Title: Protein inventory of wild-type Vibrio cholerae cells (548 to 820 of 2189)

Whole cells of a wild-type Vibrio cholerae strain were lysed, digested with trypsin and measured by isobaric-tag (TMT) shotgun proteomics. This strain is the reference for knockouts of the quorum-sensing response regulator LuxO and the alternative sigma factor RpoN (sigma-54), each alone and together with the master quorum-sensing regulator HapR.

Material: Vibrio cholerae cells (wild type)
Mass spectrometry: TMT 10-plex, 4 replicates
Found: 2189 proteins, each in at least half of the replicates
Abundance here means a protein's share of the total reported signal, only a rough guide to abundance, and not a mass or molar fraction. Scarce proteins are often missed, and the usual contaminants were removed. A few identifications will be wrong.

548. carA (Carbamoyl phosphate synthase small chain) — 0.03%
549. VC_A0924 (Flavodoxin) — 0.03%
550. leuB (3-isopropylmalate dehydrogenase) — 0.03%
551. hfq (RNA-binding protein Hfq) — 0.029%
552. VC_1994 (Protease 4) — 0.029%
553. nadB (L-aspartate oxidase) — 0.029%
554. VC_2341 (Long-chain-fatty-acid--CoA ligase, putative) — 0.029%
555. gcvH (Glycine cleavage system H protein) — 0.029%
556. VC_1321 (Transgly domain-containing protein) — 0.029%
557. VC_2203 (Flagella basal body P-ring formation protein FlgA) — 0.029%
558. VC_1300 (L-serine dehydratase) — 0.029%
559. VC_A0034 (HDOD domain-containing protein) — 0.029%
560. rlmL (Ribosomal RNA large subunit methyltransferase K/L) — 0.029%
561. metE (5-methyltetrahydropteroyltriglutamate--homocysteine methyltransferase) — 0.029%
562. metH (Methionine synthase) — 0.029%
563. rdgC (Recombination-associated protein RdgC) — 0.029%
564. VC_A0832 (Methyltransferase, putative) — 0.029%
565. ribB (3,4-dihydroxy-2-butanone 4-phosphate synthase) — 0.029%
566. VC_2617 (Arginine/ornithine succinyltransferase, putative) — 0.029%
567. VC_1757 (Transporter, AcrB/D/F family) — 0.029%
568. VC_1873 (UPF0229 protein VC_1873) — 0.029%
569. VC_0405 (MSHA biogenesis protein MshE) — 0.028%
570. glgA (Glycogen synthase) — 0.028%
571. VC_A0773 (Methyl-accepting chemotaxis protein) — 0.028%
572. purC (Phosphoribosylaminoimidazole-succinocarboxamide synthase) — 0.028%
573. mfd (Transcription-repair-coupling factor) — 0.028%
574. VC_0749 (Iron-sulfur cluster assembly scaffold protein IscU) — 0.028%
575. menB (1,4-dihydroxy-2-naphthoyl-CoA synthase) — 0.028%
576. VC_1859 (Methyl-accepting chemotaxis protein) — 0.028%
577. VC_0469 (Ribosomal RNA small subunit methyltransferase E) — 0.028%
578. ubiK (Ubiquinone biosynthesis accessory factor UbiK) — 0.028%
579. VC_1622 (Outer membrane protein, putative) — 0.027%
580. VC_A0200 (DUF3696 domain-containing protein) — 0.027%
581. VC_A0940 (Transcriptional regulator, DeoR family) — 0.027%
582. VC_A0268 (Methyl-accepting chemotaxis protein) — 0.027%
583. VC_0696 (T-protein) — 0.027%
584. VC_0575 (Ubiquinol--cytochrome c reductase, cytochrome c1) — 0.027%
585. VC_2006 (Chemotaxis protein CheV) — 0.027%
586. dsbA (Thiol:disulfide interchange protein DsbA) — 0.027%
587. VC_A0900 (Lactamase_B domain-containing protein) — 0.027%
588. VC_0461 (Pyridoxal phosphate homeostasis protein) — 0.027%
589. dnaA (Chromosomal replication initiator protein DnaA) — 0.027%
590. deaD (ATP-dependent RNA helicase DeaD) — 0.027%
591. VC_1643 (Methyl-accepting chemotaxis protein) — 0.027%
592. VC_2688 (Fructose-1,6-bisphosphatase) — 0.027%
593. VC_2485 (Transcriptional regulator, LysR family) — 0.026%
594. purR (HTH-type transcriptional repressor PurR) — 0.026%
595. VC_A0575 (Transcriptional regulator, LysR family) — 0.026%
596. VC_1101 (ABC transporter substrate-binding protein) — 0.026%
597. VC_2137 (Sigma-54 dependent transcriptional activator) — 0.026%
598. cheR1 (Chemotaxis protein methyltransferase 1) — 0.026%
599. tmaR (Pole-localizer protein TmaR) — 0.026%
600. VC_1956 (Lytic murein transglycosylase, putative) — 0.026%
601. rpmC (Large ribosomal subunit protein uL29) — 0.026%
602. VC_A0199 (DUF262 domain-containing protein) — 0.026%
603. VC_A0738 (TraF protein) — 0.026%
604. VC_A0176 (Methyl-accepting chemotaxis protein) — 0.026%
605. csrA (Translational regulator CsrA) — 0.026%
606. groES2 (Co-chaperonin GroES 2) — 0.026%
607. pdxB (Erythronate-4-phosphate dehydrogenase) — 0.026%
608. VC_2145 (TyrA protein) — 0.026%
609. VC_2099 (Flavodoxin) — 0.026%
610. VC_A1021 (Macrodomain Ori protein) — 0.025%
611. VC_0945 (UPF0250 protein VC_0945) — 0.025%
612. zipA (Cell division protein ZipA) — 0.025%
613. VC_2451 (GTP pyrophosphokinase) — 0.025%
614. VC_A0568 (Conjugal transfer protein TraF) — 0.025%
615. VC_A1077 (NirV) — 0.025%
616. VC_0371 (Replicative DNA helicase) — 0.025%
617. VC_0574 (Cytochrome b) — 0.025%
618. VC_1350 (Glutathione-dependent peroxiredoxin) — 0.025%
619. VC_A0663 (Methyl-accepting chemotaxis protein) — 0.024%
620. VC_A0607 (Regulator of nucleoside diphosphate kinase) — 0.024%
621. hutI (Imidazolonepropionase) — 0.024%
622. prfC (Peptide chain release factor 3) — 0.024%
623. map (Methionine aminopeptidase) — 0.024%
624. thyA (Thymidylate synthase) — 0.024%
625. VC_0170 (Peptide ABC transporter, ATP-binding protein) — 0.024%
626. VC_0132 (Lipoprotein) — 0.024%
627. aroC (Chorismate synthase) — 0.024%
628. VC_A0895 (Chemotactic transducer-related protein) — 0.024%
629. fadI (3-ketoacyl-CoA thiolase) — 0.024%
630. VC_A1027 (Maltose operon periplasmic protein, putative) — 0.024%
631. uup (ATP-binding protein Uup) — 0.024%
632. VC_2699 (Anaerobic C4-dicarboxylate transporter) — 0.024%
633. VC_A1071 (Sodium/proline symporter) — 0.024%
634. VC_A1020 (Transcriptional regulator, LysR family) — 0.024%
635. VC_1346 (Fumarylacetoacetate hydrolase family protein) — 0.024%
636. VC_1868 (Methyl-accepting chemotaxis protein) — 0.024%
637. fadA (3-ketoacyl-CoA thiolase) — 0.024%
638. VC_0296 (Biotin carboxyl carrier protein of acetyl-CoA carboxylase) — 0.024%
639. VC_0758 (HTH cro/C1-type domain-containing protein) — 0.024%
640. VC_2482 (Acetolactate synthase small subunit) — 0.024%
641. malT (HTH-type transcriptional regulator MalT) — 0.024%
642. VC_A0080 (GGDEF family protein) — 0.024%
643. kdsB (3-deoxy-manno-octulosonate cytidylyltransferase) — 0.024%
644. VC_0578 (Hemolysin, putative) — 0.024%
645. bamD (Outer membrane protein assembly factor BamD) — 0.024%
646. VC_A0137 (Glycerol-3-phosphate transporter) — 0.024%
647. cysD (Sulfate adenylyltransferase subunit 2) — 0.024%
648. asd2 (Aspartate-semialdehyde dehydrogenase 2) — 0.023%
649. VC_A0802 (Sulfatase domain-containing protein) — 0.023%
650. VC_2603 (Asparaginase, putative) — 0.023%
651. lptE (LPS-assembly lipoprotein LptE) — 0.023%
652. VC_0715 (NADPH-flavin oxidoreductase) — 0.023%
653. VC_0745 (Nus factor SuhB) — 0.023%
654. VC_1149 (Glutamate decarboxylase, putative) — 0.023%
655. alr1 (Alanine racemase) — 0.023%
656. vasX (Toxin VasX) — 0.023%
657. proQ (RNA chaperone ProQ) — 0.023%
658. VC_0552 (Quinone oxidoreductase) — 0.023%
659. VC_1898 (Methyl-accepting chemotaxis protein) — 0.023%
660. VC_A0270 (Serine-type D-Ala-D-Ala carboxypeptidase) — 0.023%
661. VC_2462 (Signal peptidase I) — 0.023%
662. VC_1181 (Transport ATP-binding protein CydD) — 0.022%
663. VC_0234 (Glycosyl transferase) — 0.022%
664. VC_0463 (Twitching motility protein PilT) — 0.022%
665. VC_A0570 (Sui1 family protein) — 0.022%
666. grx (Glutaredoxin) — 0.022%
667. atpC (ATP synthase epsilon chain) — 0.022%
668. VC_A0026 (UPF0319 protein VC_A0026) — 0.022%
669. VC_0230 (Capsular biosynthesis protein) — 0.022%
670. aroB (3-dehydroquinate synthase) — 0.022%
671. VC_0419 (Cytoplasmic axial filament protein) — 0.022%
672. ribH (6,7-dimethyl-8-ribityllumazine synthase) — 0.022%
673. parE (DNA topoisomerase 4 subunit B) — 0.022%
674. prmB (Ribosomal protein uL3 glutamine methyltransferase) — 0.022%
675. bolA (DNA-binding transcriptional regulator BolA) — 0.022%
676. VC_1671 (Cystathionine beta-lyase) — 0.022%
677. seqA (Negative modulator of initiation of replication) — 0.022%
678. dapE (Succinyl-diaminopimelate desuccinylase) — 0.022%
679. VC_A0883 (Non-hemolytic enterotoxin lytic component L1) — 0.022%
680. VC_A0689 (Phasin_2 domain-containing protein) — 0.022%
681. rimM (Ribosome maturation factor RimM) — 0.022%
682. VC_A0032 (Uncharacterized protein) — 0.021%
683. mtnN (5'-methylthioadenosine/S-adenosylhomocysteine nucleosidase) — 0.021%
684. leuC (3-isopropylmalate dehydratase large subunit) — 0.021%
685. VC_0961 (PhoH family protein) — 0.021%
686. VC_0492 (ABC-three component systems C-terminal domain-containing protein) — 0.021%
687. VC_A1067 (Aldehyde dehydrogenase) — 0.021%
688. VC_2270 (Riboflavin synthase, alpha subunit) — 0.021%
689. VC_0392 (Aminotransferase, class V) — 0.021%
690. VC_1195 (Lipoprotein, putative) — 0.021%
691. VC_0026 (Zinc-binding alcohol dehydrogenase) — 0.021%
692. VC_1909 (DNA repair protein) — 0.021%
693. VC_0565 (Protease DegS) — 0.021%
694. VC_2374 (Glutamate synthase, small subunit) — 0.021%
695. lpxD (UDP-3-O-acylglucosamine N-acyltransferase) — 0.021%
696. VC_2684 (Bifunctional aspartokinase/homoserine dehydrogenase) — 0.021%
697. pgl (6-phosphogluconolactonase) — 0.021%
698. psd (Phosphatidylserine decarboxylase proenzyme) — 0.02%
699. VC_A0786 (Isopentenyl-diphosphate delta-isomerase) — 0.02%
700. malF (Maltose/maltodextrin transport system permease protein MalF) — 0.02%
701. VC_0976 (Protein QmcA) — 0.02%
702. VC_A1084 (Toxin secretion ATP-binding protein) — 0.02%
703. VC_2271 (Riboflavin biosynthesis protein RibD) — 0.02%
704. nagZ (Beta-hexosaminidase) — 0.02%
705. VC_A0740 (UPF0502 protein VC_A0740) — 0.02%
706. ppk (Polyphosphate kinase) — 0.02%
707. VC_A0881 (Inclusion body protein) — 0.02%
708. msbA (ATP-dependent lipid A-core flippase) — 0.02%
709. VC_1892 (UPF0227 protein VC_1892) — 0.02%
710. VC_A1085 (Flagellar Assembly Protein A N-terminal region domain-containing protein) — 0.02%
711. VC_1249 (Glycine cleavage system transcriptional repressor) — 0.02%
712. VC_0231 (Capsular polysaccharide biosynthesis protein) — 0.02%
713. VC_1248 (Methyl-accepting chemotaxis protein) — 0.02%
714. VC_0480 (Small-conductance mechanosensitive channel) — 0.02%
715. VC_0112 (Cytochrome c4) — 0.02%
716. VC_2627 (DamX-related protein) — 0.02%
717. VC_1040 (Corrinoid adenosyltransferase) — 0.019%
718. VC_0914 (Multidrug resistance protein, putative) — 0.019%
719. hemC (Porphobilinogen deaminase) — 0.019%
720. VC_2647 (Transcriptional regulator) — 0.019%
721. VC_A0528 (Ribosome biogenesis GTPase A) — 0.019%
722. VC_A0031 (Methyl-accepting chemotaxis protein) — 0.019%
723. cutC (PF03932 family protein CutC) — 0.019%
724. VC_A0864 (Methyl-accepting chemotaxis protein) — 0.019%
725. VC_A1113 (Putrescine-binding periplasmic protein) — 0.019%
726. hutG (Formimidoylglutamase) — 0.019%
727. VC_A0227 (Iron(III) ABC transporter, periplasmic iron-compound-binding protein) — 0.019%
728. VC_A0205 (Anaerobic C4-dicarboxylate transporter) — 0.019%
729. rbsA (Ribose import ATP-binding protein RbsA) — 0.019%
730. VC_0995 (PTS system, N-acetylglucosamine-specific IIABC component) — 0.019%
731. VC_2207 (FlgO domain-containing protein) — 0.019%
732. apt (Adenine phosphoribosyltransferase) — 0.019%
733. epsD (Secretin GspD) — 0.019%
734. VC_A0644 (NADH oxidase, putative) — 0.019%
735. spoT (Guanosine-3',5'-bis(diphosphate) 3'-pyrophosphohydrolase) — 0.019%
736. VC_A0919 (Uncharacterized protein) — 0.019%
737. VC_1031 (Inosine monophosphate dehydrogenase-related protein) — 0.019%
738. VC_A0514 (Zn_protease domain-containing protein) — 0.019%
739. VC_0429 (TRAP C4-dicarboxylate transport system permease DctM subunit domain-containing protein) — 0.019%
740. VC_0247 (Lipopolysaccharide/O-antigen transport protein) — 0.019%
741. VC_1374 (DnaK-related protein) — 0.018%
742. nspC (Carboxynorspermidine/carboxyspermidine decarboxylase) — 0.018%
743. fmt (Methionyl-tRNA formyltransferase) — 0.018%
744. VC_A1029 (Glycogen operon protein GlgX) — 0.018%
745. cmk (Cytidylate kinase) — 0.018%
746. rnfC (Ion-translocating oxidoreductase complex subunit C) — 0.018%
747. VC_2773 (ParA family protein) — 0.018%
748. VC_2237 (Membrane-bound lytic murein transglycosylase D) — 0.018%
749. VC_A0047 (Biotin_lipoyl_2 domain-containing protein) — 0.018%
750. VC_0918 (UDP-N-acetyl-D-mannosaminuronic acid dehydrogenase) — 0.018%
751. VC_1198 (FAD-binding PCMH-type domain-containing protein) — 0.018%
752. mutS (DNA mismatch repair protein MutS) — 0.018%
753. VC_0457 (DUF4426 domain-containing protein) — 0.018%
754. moaC (Cyclic pyranopterin monophosphate synthase) — 0.018%
755. VC_A1095 (Phosphorelay protein LuxU) — 0.018%
756. VC_1512 (Formate dehydrogenase, iron-sulfur subunit) — 0.018%
757. leuD (3-isopropylmalate dehydratase small subunit) — 0.018%
758. VC_A0591 (Peptide ABC transporter, periplasmic peptide-binding protein, putative) — 0.018%
759. VC_1819 (Aldehyde dehydrogenase) — 0.018%
760. VC_A1033 (Extracellular solute-binding protein, putative) — 0.017%
761. VC_A0728 (AAA_15 domain-containing protein) — 0.017%
762. purM (Phosphoribosylformylglycinamidine cyclo-ligase) — 0.017%
763. argR (Arginine repressor) — 0.017%
764. radA (DNA repair protein RadA) — 0.017%
765. VC_0913 (HlyD_D23 domain-containing protein) — 0.017%
766. udk (Uridine kinase) — 0.017%
767. lapB (Lipopolysaccharide assembly protein B) — 0.017%
768. toxS (Transmembrane regulatory protein ToxS) — 0.017%
769. VC_1059 (Oxidoreductase, short-chain dehydrogenase/reductase family) — 0.017%
770. VC_1520 (ABC transporter, ATP-binding protein) — 0.017%
771. VC_1345 (Putative dioxygenase VC_1345) — 0.017%
772. VC_0930 (Hemolysin-related protein) — 0.017%
773. glnE (Bifunctional glutamine synthetase adenylyltransferase/adenylyl-removing enzyme) — 0.017%
774. VC_0076 (Universal stress protein) — 0.017%
775. ddl (D-alanine--D-alanine ligase) — 0.017%
776. VC_1402 (Purine-binding chemotaxis protein Chew, putative) — 0.017%
777. VC_1871 (UPF0304 protein VC_1871) — 0.017%
778. VC_2523 (Arabinose 5-phosphate isomerase) — 0.017%
779. mrcB (Penicillin-binding protein 1B) — 0.017%
780. VC_2168 (DUF2066 domain-containing protein) — 0.017%
781. proC (Pyrroline-5-carboxylate reductase) — 0.017%
782. dxs (1-deoxy-D-xylulose-5-phosphate synthase) — 0.017%
783. zapB (Cell division protein ZapB) — 0.017%
784. VC_0116 (Coproporphyrinogen-III oxidase) — 0.017%
785. murD (UDP-N-acetylmuramoylalanine--D-glutamate ligase) — 0.017%
786. rpoZ (DNA-directed RNA polymerase subunit omega) — 0.016%
787. ribA (GTP cyclohydrolase-2) — 0.016%
788. VC_0159 (RNA-binding protein) — 0.016%
789. VC_2355 (UPF0246 protein VC_2355) — 0.016%
790. VC_0043 (Trk system potassium uptake protein TrkA) — 0.016%
791. hflX (GTPase HflX) — 0.016%
792. VC_A0645 (VOC domain-containing protein) — 0.016%
793. VC_2417 (Single-stranded-DNA-specific exonuclease RecJ) — 0.016%
794. fadJ (Fatty acid oxidation complex subunit alpha) — 0.016%
795. gppA (Guanosine-5'-triphosphate,3'-diphosphate pyrophosphatase) — 0.016%
796. rhlB (ATP-dependent RNA helicase RhlB) — 0.016%
797. VC_2740 (N-acetyltransferase domain-containing protein) — 0.016%
798. VC_2435 (ADP-ribose pyrophosphatase) — 0.016%
799. VC_0194 (Glutathione hydrolase proenzyme) — 0.016%
800. VC_A0765 (L-allo-threonine aldolase) — 0.016%
801. VC_1289 (Methyl-accepting chemotaxis protein) — 0.016%
802. VC_2528 (Lipopolysaccharide export system ATP-binding protein LptB) — 0.016%
803. VC_2649 (Serine acetyltransferase) — 0.016%
804. slyD (FKBP-type peptidyl-prolyl cis-trans isomerase SlyD) — 0.016%
805. VC_1869 (Pyruvate formate-lyase-activating enzyme) — 0.016%
806. VC_A0574 (N-acetyltransferase domain-containing protein) — 0.016%
807. VC_0462 (Twitching motility protein PilT) — 0.016%
808. VC_1375 (DUF2760 domain-containing protein) — 0.016%
809. nfuA (Fe/S biogenesis protein NfuA) — 0.016%
810. VC_1298 (Methyl-accepting chemotaxis protein) — 0.016%
811. VC_1964 (Tim44 domain-containing protein) — 0.016%
812. VC_2518 (MlaD domain-containing protein) — 0.016%
813. nagB (Glucosamine-6-phosphate deaminase) — 0.016%
814. VC_1663 (Heat shock protein HslJ) — 0.016%
815. VC_A0688 (Polyhydroxyalkanoic acid synthase) — 0.016%
816. epd (D-erythrose-4-phosphate dehydrogenase) — 0.016%
817. VC_1397 (Phosphorelay protein LuxU) — 0.016%
818. VC_1424 (Putrescine-binding periplasmic protein) — 0.016%
819. VC_1831 (Histidine kinase) — 0.016%
820. VC_0589 (ABC transporter, ATP-binding protein) — 0.016%